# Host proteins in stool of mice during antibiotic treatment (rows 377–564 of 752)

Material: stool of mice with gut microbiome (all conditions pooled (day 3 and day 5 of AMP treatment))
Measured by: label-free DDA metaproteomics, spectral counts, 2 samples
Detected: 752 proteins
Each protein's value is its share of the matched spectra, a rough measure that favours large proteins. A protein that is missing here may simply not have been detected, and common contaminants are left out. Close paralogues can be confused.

rank,gene,description,organism,amount (%),seen in
377,Tm9sf2,Transmembrane 9 superfamily member 2,Mus musculus,0.04,2/2
378,Galns,N-acetylgalactosamine-6-sulfatase,Mus musculus,0.04,2/2
379,IDH1,Isocitrate dehydrogenase [NADP] cytoplasmic,Homo sapiens,0.04,2/2
380,Ermp1,Endoplasmic reticulum metallopeptidase 1,Mus musculus,0.04,2/2
381,Muc6,Mucin-6,Mus musculus,0.04,2/2
382,Ugt2b34,UDP-glucuronosyltransferase,Mus musculus,0.039,2/2
383,Mbl2,Mannose-binding protein C,Mus musculus,0.039,2/2
384,Lcn3,Vomeronasal secretory protein 1,Mus musculus,0.038,2/2
385,Ighv14-2,Immunoglobulin heavy variable 14-2,Mus musculus,0.038,2/2
386,Slc15a1,Solute carrier family 15 member 1,Mus musculus,0.038,2/2
387,Psap,Prosaposin,Mus musculus,0.038,2/2
388,Aldh3a2,Aldehyde dehydrogenase family 3 member A2,Mus musculus,0.038,2/2
389,Ctss,Cathepsin S,Mus musculus,0.038,2/2
390,Klkb1,Plasma kallikrein,Mus musculus,0.038,1/2
391,Flna,Filamin-A,Mus musculus,0.038,1/2
392,C8b,Complement component C8 beta chain,Mus musculus,0.038,1/2
393,Pdia4,Protein disulfide-isomerase A4,Mus musculus,0.037,2/2
394,Atp5po,"ATP synthase peripheral stalk subunit OSCP, mitochondrial",Mus musculus,0.037,2/2
395,Hadhb,"Trifunctional enzyme subunit beta, mitochondrial",Mus musculus,0.037,2/2
396,Plscr1,Phospholipid scramblase 1,Mus musculus,0.037,2/2
397,PSMA3,Proteasome subunit alpha type-3,Homo sapiens,0.037,2/2
398,Acads,"Short-chain specific acyl-CoA dehydrogenase, mitochondrial",Mus musculus,0.037,2/2
399,Obp2a,Odorant-binding protein 2a,Mus musculus,0.037,2/2
400,Gm5938,Predicted gene 5938,Mus musculus,0.037,1/2
401,Rbp4,Retinol-binding protein 4,Mus musculus,0.037,2/2
402,Defa30,"Defensin, alpha, 30",Mus musculus,0.037,2/2
403,Cyc1,"Cytochrome c1, heme protein, mitochondrial",Mus musculus,0.036,2/2
404,Clrn3,Clarin-3,Mus musculus,0.036,2/2
405,OGDH,2-oxoglutarate dehydrogenase complex component E1,Homo sapiens,0.036,2/2
406,Mgst3,"Glutathione S-transferase 3, mitochondrial",Mus musculus,0.036,2/2
407,Sdcbp2,Syntenin-2,Mus musculus,0.036,2/2
408,Adh1,Alcohol dehydrogenase 1,Mus musculus,0.036,2/2
409,Tff3,Trefoil factor 3,Mus musculus,0.036,2/2
410,Clic1,Chloride intracellular channel protein 1,Mus musculus,0.036,2/2
411,GLUD1,"Glutamate dehydrogenase 1, mitochondrial",Mus musculus,0.036,2/2
412,Psmb8,Proteasome subunit beta type-8,Mus musculus,0.036,2/2
413,Isyna1,Inositol-3-phosphate synthase 1,Mus musculus,0.036,2/2
414,MYL12A,Myosin regulatory light chain 12A,Homo sapiens,0.035,2/2
415,Cd36,Platelet glycoprotein 4,Mus musculus,0.034,2/2
416,Vnn1,Pantetheinase,Mus musculus,0.034,2/2
417,Aldh3b1,Aldehyde dehydrogenase family 3 member B1,Mus musculus,0.034,2/2
418,Serpind1,Heparin cofactor 2,Mus musculus,0.034,1/2
419,Gucy2c,Guanylyl cyclase C,Mus musculus,0.034,2/2
420,Cpq,Carboxypeptidase Q,Mus musculus,0.034,2/2
421,Myh14,Myosin-14,Mus musculus,0.034,2/2
422,Acsf2,"Medium-chain acyl-CoA ligase ACSF2, mitochondrial",Mus musculus,0.034,2/2
423,Glo1,Lactoylglutathione lyase,Mus musculus,0.034,2/2
424,Cox6c,Cytochrome c oxidase subunit 6C,Mus musculus,0.034,2/2
425,Psmb10,Proteasome subunit beta type-10,Mus musculus,0.034,2/2
426,Tomm40,Mitochondrial import receptor subunit TOM40 homolog,Mus musculus,0.034,2/2
427,NME1,Nucleoside diphosphate kinase A,Homo sapiens,0.034,2/2
428,Prss30,Serine protease 30,Mus musculus,0.034,2/2
429,Obp1a,Odorant-binding protein 1a,Mus musculus,0.034,2/2
430,Ces1,Liver carboxylesterase 1,Mus musculus,0.034,2/2
431,Baiap2l1,BAR/IMD domain-containing adapter protein 2-like 1,Mus musculus,0.034,2/2
432,Cib1,Calcium and integrin-binding protein 1,Mus musculus,0.034,2/2
433,Bsg,Basigin,Mus musculus,0.034,2/2
434,Rpn2,Dolichyl-diphosphooligosaccharide--protein glycosyltransferase subunit 2,Mus musculus,0.033,2/2
435,Ppib,Peptidyl-prolyl cis-trans isomerase B,Mus musculus,0.032,2/2
436,Cat,Catalase,Mus musculus,0.032,2/2
437,Samm50,Sorting and assembly machinery component 50 homolog,Mus musculus,0.032,2/2
438,Mdh1,"Malate dehydrogenase, cytoplasmic",Mus musculus,0.032,2/2
439,F11r,Junctional adhesion molecule A,Mus musculus,0.032,2/2
440,Aoc1,Diamine oxidase [copper-containing],Mus musculus,0.032,2/2
441,Pdia6,Protein disulfide-isomerase A6,Mus musculus,0.032,2/2
442,Slc39a4,Zinc transporter ZIP4,Mus musculus,0.031,2/2
443,Pgp,Glycerol-3-phosphate phosphatase,Mus musculus,0.031,2/2
444,Duoxa2,Dual oxidase maturation factor 2,Mus musculus,0.031,2/2
445,Tpm3-rs7,"Tropomyosin 3, related sequence 7",Mus musculus,0.031,2/2
446,Ighg2c,Immunoglobulin heavy constant gamma 2C,Mus musculus,0.031,2/2
447,Slc25a24,Mitochondrial adenyl nucleotide antiporter SLC25A24,Mus musculus,0.031,2/2
448,DDOST,Dolichyl-diphosphooligosaccharide--protein glycosyltransferase 48 kDa subunit,Homo sapiens,0.031,2/2
449,Crot,Peroxisomal carnitine O-octanoyltransferase,Mus musculus,0.031,1/2
450,Apcs,Serum amyloid P-component,Mus musculus,0.031,1/2
451,G6pdx,Glucose-6-phosphate 1-dehydrogenase X,Mus musculus,0.031,1/2
452,Agt,Angiotensinogen,Mus musculus,0.031,1/2
453,Clu,Clusterin,Mus musculus,0.031,1/2
454,C4bpa,C4b-binding protein,Mus musculus,0.031,1/2
455,Wgn-scFv,Single-chain variable,Mus musculus,0.03,2/2
456,Ces2e,Pyrethroid hydrolase Ces2e,Mus musculus,0.03,2/2
457,P01631,Ig kappa chain V-II region 26-10,Mus musculus,0.03,2/2
458,Lgals3,Galectin-3,Mus musculus,0.03,2/2
459,Hagh,"Hydroxyacylglutathione hydrolase, mitochondrial",Mus musculus,0.03,2/2
460,Esd,S-formylglutathione hydrolase,Mus musculus,0.03,2/2
461,Txn,Thioredoxin,Mus musculus,0.03,2/2
462,Gpa33,Cell surface A33 antigen,Mus musculus,0.03,2/2
463,Slc6a19,Sodium-dependent neutral amino acid transporter B(0)AT1,Mus musculus,0.03,2/2
464,Taldo1,Transaldolase,Mus musculus,0.03,2/2
465,Bdh1,"D-beta-hydroxybutyrate dehydrogenase, mitochondrial",Mus musculus,0.03,2/2
466,Plpp2,Phospholipid phosphatase 2,Mus musculus,0.03,2/2
467,Gpx1,Glutathione peroxidase 1,Mus musculus,0.03,2/2
468,Ighv4-1,Immunoglobulin heavy variable 4-1,Mus musculus,0.03,2/2
469,Gm2a,Ganglioside GM2 activator,Mus musculus,0.03,2/2
470,Orm1,Alpha-1-acid glycoprotein 1,Mus musculus,0.029,2/2
471,Krt20,"Keratin, type I cytoskeletal 20",Mus musculus,0.029,2/2
472,Idi1,Isopentenyl-diphosphate Delta-isomerase 1,Mus musculus,0.028,2/2
473,Sfn,14-3-3 protein sigma,Mus musculus,0.028,2/2
474,Cryl1,Lambda-crystallin homolog,Mus musculus,0.028,2/2
475,Txndc5,Thioredoxin domain-containing protein 5,Mus musculus,0.028,2/2
476,IDH3A,"Isocitrate dehydrogenase [NAD] subunit alpha, mitochondrial",Homo sapiens,0.028,2/2
477,Pebp1,Phosphatidylethanolamine-binding protein 1,Mus musculus,0.028,2/2
478,Gna11,Guanine nucleotide-binding protein subunit alpha-11,Mus musculus,0.028,2/2
479,H2-D1,"H-2 class I histocompatibility antigen, D-B alpha chain",Mus musculus,0.028,2/2
480,Ppa1,Inorganic pyrophosphatase,Mus musculus,0.028,2/2
481,Rps2,Small ribosomal subunit protein uS5,Mus musculus,0.028,2/2
482,Gdpd1,Lysophospholipase D GDPD1,Mus musculus,0.028,2/2
483,Epx,Eosinophil peroxidase,Mus musculus,0.028,2/2
484,Psmb5,Proteasome subunit beta type-5,Mus musculus,0.028,2/2
485,RAC2,Ras-related C3 botulinum toxin substrate 2,Homo sapiens,0.028,2/2
486,Slc25a20,Mitochondrial carnitine/acylcarnitine carrier protein,Mus musculus,0.028,2/2
487,Hspe1,"10 kDa heat shock protein, mitochondrial",Mus musculus,0.028,2/2
488,CSNK2A1,Casein kinase II subunit alpha,Homo sapiens,0.028,2/2
489,Cpn1,Carboxypeptidase N catalytic chain,Mus musculus,0.027,1/2
490,Cpn2,Carboxypeptidase N subunit 2,Mus musculus,0.027,1/2
491,Lifr,Leukemia inhibitory factor receptor,Mus musculus,0.027,1/2
492,Vim,Vimentin,Mus musculus,0.027,1/2
493,C9,Complement component C9,Mus musculus,0.027,1/2
494,Itgb2,Integrin beta-2,Mus musculus,0.027,1/2
495,Slc5a8,Sodium-coupled monocarboxylate transporter 1,Mus musculus,0.026,2/2
496,Igkv6-23,Immunoglobulin kappa variable 6-23,Mus musculus,0.026,2/2
497,Igkv12-46,Immunoglobulin kappa variable 12-46,Mus musculus,0.026,2/2
498,Eci1,"Enoyl-CoA delta isomerase 1, mitochondrial",Mus musculus,0.026,2/2
499,Tmigd1,Transmembrane and immunoglobulin domain-containing protein 1,Mus musculus,0.026,2/2
500,Decr1,"2,4-dienoyl-CoA reductase [(3E)-enoyl-CoA-producing], mitochondrial",Mus musculus,0.026,2/2
501,Muc4,Mucin-4,Mus musculus,0.026,2/2
502,Pm20d1,N-fatty-acyl-amino acid synthase/hydrolase PM20D1,Mus musculus,0.026,2/2
503,Casp7,Caspase-7,Mus musculus,0.026,2/2
504,ADH1,Alcohol dehydrogenase 1,Saccharomyces cerevisiae,0.026,2/2
505,Fam3d,Protein FAM3D,Mus musculus,0.026,2/2
506,Bst1,ADP-ribosyl cyclase/cyclic ADP-ribose hydrolase 2,Mus musculus,0.026,2/2
507,Tst,Thiosulfate sulfurtransferase,Mus musculus,0.026,2/2
508,Prep,Prolyl endopeptidase,Mus musculus,0.026,2/2
509,Selenop,Selenoprotein P,Mus musculus,0.025,2/2
510,H2-Ab1,"H-2 class II histocompatibility antigen, A beta chain",Mus musculus,0.025,2/2
511,Obp1b,Odorant-binding protein 1b,Mus musculus,0.025,2/2
512,Xdh,Xanthine dehydrogenase/oxidase,Mus musculus,0.025,2/2
513,B2m,Beta-2-microglobulin,Mus musculus,0.025,2/2
514,Phb1,Prohibitin 1,Mus musculus,0.025,2/2
515,Scp2,Sterol carrier protein 2,Mus musculus,0.025,2/2
516,Ighv1-76,Immunoglobulin heavy variable 1-76,Mus musculus,0.024,1/2
517,Bpgm,Bisphosphoglycerate mutase,Mus musculus,0.024,2/2
518,Rpl7,Large ribosomal subunit protein uL30,Mus musculus,0.024,2/2
519,Tmc5,Transmembrane channel-like protein 5,Mus musculus,0.024,2/2
520,Hprt1,Hypoxanthine-guanine phosphoribosyltransferase,Mus musculus,0.024,2/2
521,Ang4,Angiogenin-4,Mus musculus,0.024,2/2
522,RAB10,Ras-related protein Rab-10,Homo sapiens,0.024,2/2
523,Pdcd6,Programmed cell death protein 6,Mus musculus,0.024,2/2
524,TMED9,Transmembrane emp24 domain-containing protein 9,Homo sapiens,0.024,2/2
525,Ceacam20,Cell adhesion molecule CEACAM20,Mus musculus,0.024,2/2
526,CAMK2D,Calcium/calmodulin-dependent protein kinase type II subunit delta,Homo sapiens,0.024,2/2
527,Etfb,Electron transfer flavoprotein subunit beta,Mus musculus,0.024,2/2
528,S100a6,Protein S100-A6,Mus musculus,0.024,2/2
529,Cox5a,"Cytochrome c oxidase subunit 5A, mitochondrial",Mus musculus,0.024,2/2
530,Nhlrc3,NHL repeat-containing protein 3,Mus musculus,0.024,2/2
531,Aldh9a1,4-trimethylaminobutyraldehyde dehydrogenase,Mus musculus,0.024,2/2
532,Ndufs1,"NADH-ubiquinone oxidoreductase 75 kDa subunit, mitochondrial",Mus musculus,0.024,2/2
533,Gm49368,"Predicted gene, 49368",Mus musculus,0.023,1/2
534,Pltp,Phospholipid transfer protein,Mus musculus,0.023,1/2
535,Pon1,Serum paraoxonase/arylesterase 1,Mus musculus,0.023,1/2
536,Crp,C-reactive protein,Mus musculus,0.023,1/2
537,C8g,Complement component C8 gamma chain,Mus musculus,0.023,1/2
538,ACTR2,Actin-related protein 2,Homo sapiens,0.023,1/2
539,F5,Coagulation factor V,Mus musculus,0.023,1/2
540,P01644,Ig kappa chain V-V region HP R16.7,Mus musculus,0.022,2/2
541,Cyb5a,Cytochrome b5,Mus musculus,0.022,2/2
542,Ighv1-18,Immunoglobulin heavy variable V1-18,Mus musculus,0.022,2/2
543,Muc5ac,Mucin-2,Mus musculus,0.022,2/2
544,Igkv12-44,Immunoglobulin kappa variable 12-44,Mus musculus,0.022,2/2
545,IgK,Ig Kappa Light chain,Mus musculus,0.022,2/2
546,Ighv1-15,Immunoglobulin heavy variable 1-15,Mus musculus,0.022,2/2
547,Spink1,Serine protease inhibitor Kazal-type 1,Mus musculus,0.022,2/2
548,Scgb1b27,ABPA27,Mus musculus,0.022,2/2
549,P01654,Ig kappa chain V-III region PC 2880/PC 1229,Mus musculus,0.022,2/2
550,Serpini1,Neuroserpin,Mus musculus,0.022,2/2
551,Aga,N(4)-(beta-N-acetylglucosaminyl)-L-asparaginase,Mus musculus,0.022,2/2
552,Cfl1,Cofilin-1,Mus musculus,0.022,2/2
553,Ndufv2,"NADH dehydrogenase [ubiquinone] flavoprotein 2, mitochondrial",Mus musculus,0.022,2/2
554,Siae,Sialate O-acetylesterase,Mus musculus,0.022,2/2
555,RPL15,Large ribosomal subunit protein eL15,Homo sapiens,0.022,2/2
556,Atp5pb,"ATP synthase peripheral stalk subunit b, mitochondrial",Mus musculus,0.021,2/2
557,Mup20,Major urinary protein 20,Mus musculus,0.021,2/2
558,H1-4,Histone H1.4,Homo sapiens,0.021,2/2
559,Canx,Calnexin,Mus musculus,0.021,2/2
560,Reg3a,Regenerating islet-derived protein 3-alpha,Mus musculus,0.021,2/2
561,Ces1b,Carboxylic ester hydrolase,Mus musculus,0.021,2/2
562,Capn1,Calpain-1 catalytic subunit,Mus musculus,0.021,2/2
563,Uqcrb,Cytochrome b-c1 complex subunit 7,Mus musculus,0.02,2/2
564,Slc13a2,Solute carrier family 13 member 2,Mus musculus,0.02,2/2